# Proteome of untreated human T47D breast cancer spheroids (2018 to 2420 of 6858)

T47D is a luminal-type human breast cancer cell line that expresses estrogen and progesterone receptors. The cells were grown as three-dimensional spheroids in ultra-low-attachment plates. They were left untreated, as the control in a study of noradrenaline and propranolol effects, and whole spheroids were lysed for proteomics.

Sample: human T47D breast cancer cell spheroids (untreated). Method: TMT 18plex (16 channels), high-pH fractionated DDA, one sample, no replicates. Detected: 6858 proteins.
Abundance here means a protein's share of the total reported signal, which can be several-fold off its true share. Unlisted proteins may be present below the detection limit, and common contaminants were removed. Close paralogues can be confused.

Rank,Gene name,Description,Share (ppm)
2018,MAGT1,Dolichyl-diphosphooligosaccharide--protein glycosyltransferase subunit MAGT1,91
2019,HEXA,Beta-hexosaminidase subunit alpha,91
2020,AUP1,Lipid droplet-regulating VLDL assembly factor AUP1,91
2021,CHD2,Chromodomain-helicase-DNA-binding protein 2,90
2022,SEH1L,Nucleoporin SEH1,90
2023,ECI1,"Enoyl-CoA delta isomerase 1, mitochondrial",90
2024,GMPPA,Mannose-1-phosphate guanylyltransferase regulatory subunit alpha,90
2025,GRHPR,Glyoxylate reductase/hydroxypyruvate reductase,90
2026,SARS2,"Serine--tRNA ligase, mitochondrial",90
2027,RRP1B,Ribosomal RNA processing protein 1 homolog B,90
2028,MRPL47,Large ribosomal subunit protein uL29m,90
2029,PAF1,RNA polymerase II-associated factor 1 homolog,90
2030,CLASP2,CLIP-associating protein 2,90
2031,MFN2,Mitofusin-2,90
2032,PPFIBP1,Liprin-beta-1,90
2033,RPAP3,RNA polymerase II-associated protein 3,90
2034,CA12,Carbonic anhydrase 12,90
2035,TMT1A,Thiol S-methyltransferase TMT1A,89
2036,ACBD3,Golgi resident protein GCP60,89
2037,ZMYM2,Zinc finger MYM-type protein 2,89
2038,APOD,Apolipoprotein D,89
2039,RAD23A,UV excision repair protein RAD23 homolog A,89
2040,NAGLU,Alpha-N-acetylglucosaminidase,89
2041,VPS18,Vacuolar protein sorting-associated protein 18 homolog,89
2042,VPS13A,Intermembrane lipid transfer protein VPS13A,89
2043,UBE2Q1,Ubiquitin-conjugating enzyme E2 Q1,89
2044,ARF6,ADP-ribosylation factor 6,89
2045,GGA2,ADP-ribosylation factor-binding protein GGA2,89
2046,CLASP1,CLIP-associating protein 1,89
2047,DCAF8,DDB1- and CUL4-associated factor 8,89
2048,OXR1,Oxidation resistance protein 1,89
2049,NUTF2,Nuclear transport factor 2,89
2050,ATP6V0D1,V-type proton ATPase subunit d 1,89
2051,CCDC167,Coiled-coil domain-containing protein 167,89
2052,ARL2,ADP-ribosylation factor-like protein 2,89
2053,ZNF185,Zinc finger protein 185,89
2054,SEC23IP,SEC23-interacting protein,88
2055,LSM4,U6 snRNA-associated Sm-like protein LSm4,88
2056,MRPL28,Large ribosomal subunit protein bL28m,88
2057,SLC39A7,Zinc transporter SLC39A7,88
2058,SDHAF2,"Succinate dehydrogenase assembly factor 2, mitochondrial",88
2059,NFU1,"NFU1 iron-sulfur cluster scaffold homolog, mitochondrial",88
2060,RIF1,Telomere-associated protein RIF1,88
2061,ALDH16A1,Aldehyde dehydrogenase family 16 member A1,88
2062,FRYL,Protein furry homolog-like,88
2063,PI4K2A,Phosphatidylinositol 4-kinase type 2-alpha,88
2064,CD44,CD44 antigen,88
2065,FKBP9,Peptidyl-prolyl cis-trans isomerase FKBP9,87
2066,ISCU,Iron-sulfur cluster assembly enzyme ISCU,87
2067,DDAH1,"N(G),N(G)-dimethylarginine dimethylaminohydrolase 1",87
2068,VAMP8,Vesicle-associated membrane protein 8,87
2069,ARMH3,Armadillo-like helical domain-containing protein 3,87
2070,CERS2,Ceramide synthase 2,87
2071,UBE3C,Ubiquitin-protein ligase E3C,87
2072,SFXN2,Sideroflexin-2,87
2073,CANT1,Soluble calcium-activated nucleotidase 1,87
2074,TMX3,Protein disulfide-isomerase TMX3,87
2075,CYRIB,CYFIP-related Rac1 interactor B,87
2076,P4HA2,Prolyl 4-hydroxylase subunit alpha-2,87
2077,RAB3GAP1,Rab3 GTPase-activating protein catalytic subunit,87
2078,IREB2,Iron-responsive element-binding protein 2,87
2079,LMO7,LIM domain only protein 7,87
2080,APOO,MICOS complex subunit MIC26,87
2081,SPR,Sepiapterin reductase,87
2082,TMX2,Thioredoxin-related transmembrane protein 2,87
2083,ARAF,Serine/threonine-protein kinase A-Raf,87
2084,MFAP1,Microfibrillar-associated protein 1,87
2085,SURF4,Surfeit locus protein 4,87
2086,TSR1,Pre-rRNA-processing protein TSR1 homolog,87
2087,SEC24D,Protein transport protein Sec24D,87
2088,SNTB2,Beta-2-syntrophin,87
2089,VRK1,Serine/threonine-protein kinase VRK1,87
2090,TMEM33,Transmembrane protein 33,87
2091,TUBB6,Tubulin beta-6 chain,86
2092,ILKAP,Integrin-linked kinase-associated serine/threonine phosphatase 2C,86
2093,OSGEPL1,"tRNA N6-adenosine threonylcarbamoyltransferase, mitochondrial",86
2094,ODR4,Protein odr-4 homolog,86
2095,DYNC1LI2,Cytoplasmic dynein 1 light intermediate chain 2,86
2096,OSBPL9,Oxysterol-binding protein-related protein 9,86
2097,SNRPB,Small nuclear ribonucleoprotein-associated proteins B and B',86
2098,PIK3R4,Phosphoinositide 3-kinase regulatory subunit 4,86
2099,TACC1,Transforming acidic coiled-coil-containing protein 1,86
2100,COPS6,COP9 signalosome complex subunit 6,86
2101,RABGAP1L,"Rab GTPase-activating protein 1-like, isoform 10",86
2102,HELLS,Lymphoid-specific helicase,86
2103,STOM,Stomatin,86
2104,PPP3CA,Protein phosphatase 3 catalytic subunit alpha,86
2105,YWHAQ,14-3-3 protein theta,86
2106,RETREG3,Reticulophagy regulator 3,86
2107,EIF2B4,Translation initiation factor eIF2B subunit delta,85
2108,CHMP4A,Charged multivesicular body protein 4a,85
2109,CLCN7,H(+)/Cl(-) exchange transporter 7,85
2110,DPAGT1,UDP-N-acetylglucosamine--dolichyl-phosphate N-acetylglucosaminephosphotransferase,85
2111,GPD1L,Glycerol-3-phosphate dehydrogenase 1-like protein,85
2112,NHLRC2,NHL repeat-containing protein 2,85
2113,NUP85,Nuclear pore complex protein Nup85,85
2114,WDR44,WD repeat-containing protein 44,85
2115,CTCF,Transcriptional repressor CTCF,85
2116,CSNK2A1,Casein kinase II subunit alpha,85
2117,PACS1,Phosphofurin acidic cluster sorting protein 1,85
2118,EWSR1,RNA-binding protein EWS,84
2119,MRPL13,Large ribosomal subunit protein uL13m,84
2120,VPS51,Vacuolar protein sorting-associated protein 51 homolog,84
2121,UBLCP1,Ubiquitin-like domain-containing CTD phosphatase 1,84
2122,MRPS25,Small ribosomal subunit protein mS25,84
2123,EPCAM,Epithelial cell adhesion molecule,84
2124,KIF3B,Kinesin-like protein KIF3B,84
2125,AKT1,RAC-alpha serine/threonine-protein kinase,84
2126,DDR1,Epithelial discoidin domain-containing receptor 1,84
2127,UBXN1,UBX domain-containing protein 1,84
2128,HSPA14,Heat shock 70 kDa protein 14,84
2129,AAGAB,Alpha- and gamma-adaptin-binding protein p34,84
2130,LIG1,DNA ligase 1,84
2131,UBE2K,Ubiquitin-conjugating enzyme E2 K,84
2132,DCK,Deoxycytidine kinase,84
2133,GABARAPL2,Gamma-aminobutyric acid receptor-associated protein-like 2,84
2134,TRRAP,Transformation/transcription domain-associated protein,84
2135,STK10,Serine/threonine-protein kinase 10,84
2136,IKBKG,NF-kappa-B essential modulator,84
2137,SDAD1,Protein SDA1 homolog,84
2138,CIP2A,Protein CIP2A,84
2139,POLD1,DNA polymerase delta catalytic subunit,83
2140,ABHD12,Lysophosphatidylserine lipase ABHD12,83
2141,MRPL12,Large ribosomal subunit protein bL12m,83
2142,SVIL,Supervillin,83
2143,TFIP11,Tuftelin-interacting protein 11,83
2144,EPS8,Epidermal growth factor receptor kinase substrate 8,83
2145,NDUFS7,"NADH dehydrogenase [ubiquinone] iron-sulfur protein 7, mitochondrial",83
2146,MGST3,"Glutathione S-transferase 3, mitochondrial",83
2147,PHYH,"Phytanoyl-CoA dioxygenase, peroxisomal",83
2148,DHX36,ATP-dependent DNA/RNA helicase DHX36,83
2149,NADK2,"NAD kinase 2, mitochondrial",83
2150,DLGAP4,Disks large-associated protein 4,83
2151,LSM2,U6 snRNA-associated Sm-like protein LSm2,83
2152,DCTN4,Dynactin subunit 4,83
2153,RBBP5,Retinoblastoma-binding protein 5,83
2154,SMU1,WD40 repeat-containing protein SMU1,83
2155,NDUFA6,NADH dehydrogenase [ubiquinone] 1 alpha subcomplex subunit 6,83
2156,LYAR,Cell growth-regulating nucleolar protein,83
2157,ZNF622,Cytoplasmic 60S subunit biogenesis factor ZNF622,83
2158,PUS1,Pseudouridylate synthase 1 homolog,83
2159,VPS50,Syndetin,83
2160,TRIP12,E3 ubiquitin-protein ligase TRIP12,83
2161,RAVER1,Ribonucleoprotein PTB-binding 1,83
2162,BAIAP2L1,BAR/IMD domain-containing adapter protein 2-like 1,83
2163,LACTB,"Serine beta-lactamase-like protein LACTB, mitochondrial",83
2164,GRHL2,Grainyhead-like protein 2 homolog,82
2165,COG6,Conserved oligomeric Golgi complex subunit 6,82
2166,ARHGAP17,Rho GTPase-activating protein 17,82
2167,RNH1,Ribonuclease inhibitor,82
2168,KIF2A,Kinesin-like protein KIF2A,82
2169,NIF3L1,NIF3-like protein 1,82
2170,RAB22A,Ras-related protein Rab-22A,82
2171,ARFGAP3,ADP-ribosylation factor GTPase-activating protein 3,82
2172,NUP37,Nucleoporin Nup37,82
2173,WFS1,Wolframin,82
2174,MRPL38,Large ribosomal subunit protein mL38,82
2175,SCARB1,Scavenger receptor class B member 1,82
2176,WASHC2A,WASH complex subunit 2A,82
2177,NELFA,Negative elongation factor A,82
2178,COG1,Conserved oligomeric Golgi complex subunit 1,82
2179,ESF1,ESF1 homolog,81
2180,TEX10,Testis-expressed protein 10,81
2181,MRPS35,Small ribosomal subunit protein mS35,81
2182,RTF2,Replication termination factor 2,81
2183,RABL6,Rab-like protein 6,81
2184,CCDC93,Coiled-coil domain-containing protein 93,81
2185,TRMT6,tRNA (adenine(58)-N(1))-methyltransferase non-catalytic subunit TRM6,81
2186,EARS2,"Nondiscriminating glutamyl-tRNA synthetase EARS2, mitochondrial",81
2187,RBM26,RNA-binding protein 26,81
2188,APP,Amyloid-beta precursor protein,81
2189,CBL,E3 ubiquitin-protein ligase CBL,81
2190,KDM2A,Lysine-specific demethylase 2A,80
2191,ABHD16A,Phosphatidylserine lipase ABHD16A,80
2192,LRATD2,Protein LRATD2,80
2193,PQBP1,Polyglutamine-binding protein 1,80
2194,NT5C2,Cytosolic purine 5'-nucleotidase,80
2195,TGOLN2,Trans-Golgi network integral membrane protein 2,80
2196,TBC1D9B,TBC1 domain family member 9B,80
2197,POLR2E,"DNA-directed RNA polymerases I, II, and III subunit RPABC1",80
2198,OSBPL2,Oxysterol-binding protein-related protein 2,80
2199,GNPNAT1,Glucosamine 6-phosphate N-acetyltransferase,80
2200,PRIM1,DNA primase small subunit,80
2201,SMARCC1,SWI/SNF complex subunit SMARCC1,80
2202,NHERF2,Na(+)/H(+) exchange regulatory cofactor NHE-RF2,80
2203,TRAPPC3,Trafficking protein particle complex subunit 3,80
2204,CCDC25,Coiled-coil domain-containing protein 25,80
2205,DHFR,Dihydrofolate reductase,80
2206,TPD52L1,Tumor protein D53,80
2207,ATP5PF,"ATP synthase peripheral stalk subunit F6, mitochondrial",80
2208,SMG8,Nonsense-mediated mRNA decay factor SMG8,80
2209,ABHD10,"Palmitoyl-protein thioesterase ABHD10, mitochondrial",80
2210,PSMD9,26S proteasome non-ATPase regulatory subunit 9,79
2211,DNAJC2,DnaJ homolog subfamily C member 2,79
2212,CHMP5,Charged multivesicular body protein 5,79
2213,POLR2H,"DNA-directed RNA polymerases I, II, and III subunit RPABC3",79
2214,STX12,Syntaxin-12,79
2215,RMDN3,Regulator of microtubule dynamics protein 3,79
2216,CALD1,Caldesmon,79
2217,PSMD10,26S proteasome non-ATPase regulatory subunit 10,79
2218,SLC1A5,Neutral amino acid transporter B(0),79
2219,GLRX3,Glutaredoxin-3,79
2220,USP47,Ubiquitin carboxyl-terminal hydrolase 47,79
2221,FKBP2,Peptidyl-prolyl cis-trans isomerase FKBP2,79
2222,DPP9,Dipeptidyl peptidase 9,79
2223,DLG5,Disks large homolog 5,79
2224,APOOL,MICOS complex subunit MIC27,79
2225,GALK1,Galactokinase,79
2226,PSAP,Prosaposin,79
2227,PNPO,Pyridoxine-5'-phosphate oxidase,79
2228,OSBPL1A,Oxysterol-binding protein-related protein 1,79
2229,RNF214,RING finger protein 214,79
2230,TMEM214,Transmembrane protein 214,79
2231,ELP3,Elongator complex protein 3,78
2232,PUM1,Pumilio homolog 1,78
2233,PCNT,Pericentrin,78
2234,FMN1,Formin-1,78
2235,GCLC,Glutamate--cysteine ligase catalytic subunit,78
2236,IAH1,Isoamyl acetate-hydrolyzing esterase 1 homolog,78
2237,COPE,Coatomer subunit epsilon,78
2238,ATM,Serine-protein kinase ATM,78
2239,MRPS18A,Large ribosomal subunit protein mL66,78
2240,PDE12,"2',5'-phosphodiesterase 12",78
2241,ANKLE2,Ankyrin repeat and LEM domain-containing protein 2,78
2242,MRPL21,Large ribosomal subunit protein bL21m,78
2243,SLC12A2,Solute carrier family 12 member 2,78
2244,OGFR,Opioid growth factor receptor,78
2245,CEP170,Centrosomal protein of 170 kDa,78
2246,ERP44,Endoplasmic reticulum resident protein 44,78
2247,LSM14B,Protein LSM14 homolog B,77
2248,ELP2,Elongator complex protein 2,77
2249,EIF3K,Eukaryotic translation initiation factor 3 subunit K,77
2250,HOOK1,Protein Hook homolog 1,77
2251,SF1,Splicing factor 1,77
2252,SNRNP40,U5 small nuclear ribonucleoprotein 40 kDa protein,77
2253,BAZ2A,Bromodomain adjacent to zinc finger domain protein 2A,77
2254,CSTF1,Cleavage stimulation factor subunit 1,77
2255,HEBP2,Heme-binding protein 2,77
2256,SRSF4,Serine/arginine-rich splicing factor 4,77
2257,EIF4E,Eukaryotic translation initiation factor 4E,77
2258,UBQLN4,Ubiquilin-4,77
2259,NCEH1,Neutral cholesterol ester hydrolase 1,77
2260,GPAA1,GPI-anchor transamidase component GPAA1,77
2261,OTULIN,Ubiquitin thioesterase otulin,77
2262,IDH3B,"Isocitrate dehydrogenase [NAD] subunit beta, mitochondrial",77
2263,EIF6,Eukaryotic translation initiation factor 6,77
2264,RBM47,RNA-binding protein 47,77
2265,CTSB,Cathepsin B,77
2266,PLEKHA6,Pleckstrin homology domain-containing family A member 6,77
2267,NTPCR,Cancer-related nucleoside-triphosphatase,76
2268,PPHLN1,Periphilin-1,76
2269,NUP62,Nuclear pore glycoprotein p62,76
2270,PBK,Lymphokine-activated killer T-cell-originated protein kinase,76
2271,MYO5A,Unconventional myosin-Va,76
2272,SMARCE1,SWI/SNF-related matrix-associated actin-dependent regulator of chromatin subfamily E member 1,76
2273,GDI1,Rab GDP dissociation inhibitor alpha,76
2274,LRRC47,Leucine-rich repeat-containing protein 47,76
2275,PDPK1,3-phosphoinositide-dependent protein kinase 1,76
2276,PAK1,Serine/threonine-protein kinase PAK 1,76
2277,SLC12A4,Solute carrier family 12 member 4,76
2278,CD47,Leukocyte surface antigen CD47,76
2279,SUN1,SUN domain-containing protein 1,76
2280,EPM2AIP1,EPM2A-interacting protein 1,76
2281,TIMMDC1,"Complex I assembly factor TIMMDC1, mitochondrial",76
2282,PACSIN1,Protein kinase C and casein kinase substrate in neurons protein 1,76
2283,PTPMT1,Phosphatidylglycerophosphatase and protein-tyrosine phosphatase 1,76
2284,PDLIM5,PDZ and LIM domain protein 5,76
2285,BCAT2,"Branched-chain-amino-acid aminotransferase, mitochondrial",76
2286,GHDC,GH3 domain-containing protein,76
2287,RAE1,mRNA export factor RAE1,76
2288,PTCD3,Small ribosomal subunit protein mS39,75
2289,OLFML3,Olfactomedin-like protein 3,75
2290,WDR36,WD repeat-containing protein 36,75
2291,PHAX,Phosphorylated adapter RNA export protein,75
2292,ATP5F1EP2,"ATP synthase subunit epsilon-like protein, mitochondrial",75
2293,COG2,Conserved oligomeric Golgi complex subunit 2,75
2294,PELO,Protein pelota homolog,75
2295,TELO2,Telomere length regulation protein TEL2 homolog,75
2296,LRRC40,Leucine-rich repeat-containing protein 40,75
2297,UQCR10,Cytochrome b-c1 complex subunit 9,75
2298,CDC23,Cell division cycle protein 23 homolog,75
2299,ATRX,Transcriptional regulator ATRX,75
2300,EDC3,Enhancer of mRNA-decapping protein 3,75
2301,VPS33B,Vacuolar protein sorting-associated protein 33B,75
2302,GAK,Cyclin-G-associated kinase,75
2303,MTAP,S-methyl-5'-thioadenosine phosphorylase,74
2304,MRPS34,Small ribosomal subunit protein mS34,74
2305,RTN3,Reticulon-3,74
2306,TBCC,Tubulin-specific chaperone C,74
2307,PNO1,RNA-binding protein PNO1,74
2308,NOP16,Nucleolar protein 16,74
2309,AGRN,Agrin,74
2310,FTO,Alpha-ketoglutarate-dependent dioxygenase FTO,74
2311,YES1,Tyrosine-protein kinase Yes,74
2312,VPS52,Vacuolar protein sorting-associated protein 52 homolog,74
2313,CNOT2,CCR4-NOT transcription complex subunit 2,74
2314,TMEM19,Transmembrane protein 19,74
2315,CCDC22,Coiled-coil domain-containing protein 22,74
2316,ACSF3,"Malonate--CoA ligase ACSF3, mitochondrial",74
2317,CALCOCO2,Calcium-binding and coiled-coil domain-containing protein 2,74
2318,PPWD1,Peptidylprolyl isomerase domain and WD repeat-containing protein 1,74
2319,FOXK1,Forkhead box protein K1,74
2320,FNTA,Protein farnesyltransferase/geranylgeranyltransferase type-1 subunit alpha,74
2321,CPSF2,Cleavage and polyadenylation specificity factor subunit 2,74
2322,COA7,Cytochrome c oxidase assembly factor 7,74
2323,MARK2,Serine/threonine-protein kinase MARK2,73
2324,TARS2,"Threonine--tRNA ligase, mitochondrial",73
2325,BCAR1,Breast cancer anti-estrogen resistance protein 1,73
2326,SORT1,Sortilin,73
2327,AP2S1,AP-2 complex subunit sigma,73
2328,ZC3H11A,Zinc finger CCCH domain-containing protein 11A,73
2329,ARID2,AT-rich interactive domain-containing protein 2,73
2330,PSTPIP2,Proline-serine-threonine phosphatase-interacting protein 2,73
2331,IWS1,Protein IWS1 homolog,73
2332,ATP6V1H,V-type proton ATPase subunit H,73
2333,TBL3,Transducin beta-like protein 3,73
2334,SUGP2,SURP and G-patch domain-containing protein 2,73
2335,SEMA3C,Semaphorin-3C,73
2336,NDUFS2,"NADH dehydrogenase [ubiquinone] iron-sulfur protein 2, mitochondrial",73
2337,NFS1,Cysteine desulfurase,73
2338,CUX1,Protein CASP,73
2339,HPRT1,Hypoxanthine-guanine phosphoribosyltransferase,73
2340,ACAA1,"3-ketoacyl-CoA thiolase, peroxisomal",73
2341,SPG21,Maspardin,73
2342,PMPCB,Mitochondrial-processing peptidase subunit beta,72
2343,MRPL15,Large ribosomal subunit protein uL15m,72
2344,RALA,Ras-related protein Ral-A,72
2345,CLMN,Calmin,72
2346,MRPL57,Large ribosomal subunit protein mL63,72
2347,ZPR1,Zinc finger protein ZPR1,72
2348,RRAGA,Ras-related GTP-binding protein A,72
2349,KPNA4,Importin subunit alpha-3,72
2350,APPL1,DCC-interacting protein 13-alpha,72
2351,THOC1,THO complex subunit 1,72
2352,ASPSCR1,Tether containing UBX domain for GLUT4,72
2353,UBR7,Putative E3 ubiquitin-protein ligase UBR7,72
2354,SUMO2,Small ubiquitin-related modifier 2,72
2355,HS2ST1,Heparan sulfate 2-O-sulfotransferase 1,72
2356,EIF2AK2,"Interferon-induced, double-stranded RNA-activated protein kinase",72
2357,ZZEF1,Zinc finger ZZ-type and EF-hand domain-containing protein 1,72
2358,SYPL1,Synaptophysin-like protein 1,72
2359,CHD3,Chromodomain-helicase-DNA-binding protein 3,72
2360,FHOD1,FH1/FH2 domain-containing protein 1,72
2361,LANCL1,Glutathione S-transferase LANCL1,72
2362,STXBP3,Syntaxin-binding protein 3,71
2363,MAP7,Ensconsin,71
2364,PEX16,Peroxisomal membrane protein PEX16,71
2365,MAD1L1,Mitotic spindle assembly checkpoint protein MAD1,71
2366,POLB,DNA polymerase beta,71
2367,RNF40,E3 ubiquitin-protein ligase BRE1B,71
2368,MRTFB,Myocardin-related transcription factor B,71
2369,CD82,CD82 antigen,71
2370,CAPZA2,F-actin-capping protein subunit alpha-2,71
2371,SPECC1,Cytospin-B,71
2372,MTPAP,"Poly(A) RNA polymerase, mitochondrial",71
2373,VAC14,Protein VAC14 homolog,71
2374,RPL7L1,Ribosomal protein uL30-like,71
2375,CHP1,Calcineurin B homologous protein 1,71
2376,POGLUT3,Protein O-glucosyltransferase 3,71
2377,RAB5B,Ras-related protein Rab-5B,71
2378,UBE2D1,Ubiquitin-conjugating enzyme E2 D1,71
2379,CNN2,Calponin-2,71
2380,APIP,Methylthioribulose-1-phosphate dehydratase,70
2381,NELFE,Negative elongation factor E,70
2382,GEMIN4,Gem-associated protein 4,70
2383,AMPD2,AMP deaminase 2,70
2384,DNAJC11,DnaJ homolog subfamily C member 11,70
2385,DPCD,Protein DPCD,70
2386,ASH2L,Set1/Ash2 histone methyltransferase complex subunit ASH2,70
2387,SEC14L2,SEC14-like protein 2,70
2388,CLIC4,Chloride intracellular channel protein 4,70
2389,LDHD,"Probable D-lactate dehydrogenase, mitochondrial",70
2390,CWC22,Pre-mRNA-splicing factor CWC22 homolog,70
2391,HSPBP1,Hsp70-binding protein 1,70
2392,PPIP5K2,Inositol hexakisphosphate and diphosphoinositol-pentakisphosphate kinase 2,70
2393,AGO2,Protein argonaute-2,70
2394,POP1,Ribonucleases P/MRP protein subunit POP1,70
2395,NME2P1,Putative nucleoside diphosphate kinase,70
2396,RAB4A,Ras-related protein Rab-4A,70
2397,LTN1,E3 ubiquitin-protein ligase listerin,70
2398,PARP14,Protein mono-ADP-ribosyltransferase PARP14,70
2399,PTMS,Parathymosin,70
2400,FAM162A,Protein FAM162A,70
2401,PATL1,Protein PAT1 homolog 1,70
2402,TMEM120A,Transmembrane protein 120A,69
2403,TAP2,Antigen peptide transporter 2,69
2404,GOLIM4,Golgi integral membrane protein 4,69
2405,PRAF2,PRA1 family protein 2,69
2406,HERC4,Probable E3 ubiquitin-protein ligase HERC4,69
2407,GTF2F1,General transcription factor IIF subunit 1,69
2408,GPRC5A,Retinoic acid-induced protein 3,69
2409,POLDIP2,Polymerase delta-interacting protein 2,69
2410,MTA1,Metastasis-associated protein MTA1,69
2411,SRC,Proto-oncogene tyrosine-protein kinase Src,69
2412,ALAD,Delta-aminolevulinic acid dehydratase,69
2413,YAP1,Transcriptional coactivator YAP1,69
2414,FAU,Ubiquitin-like FUBI-ribosomal protein eS30 fusion protein,69
2415,STK38,Serine/threonine-protein kinase 38,69
2416,DLGAP5,Disks large-associated protein 5,69
2417,CBX1,Chromobox protein homolog 1,69
2418,MANF,Mesencephalic astrocyte-derived neurotrophic factor,69
2419,HOOK3,Protein Hook homolog 3,69
2420,PPIL4,Peptidyl-prolyl cis-trans isomerase-like 4,69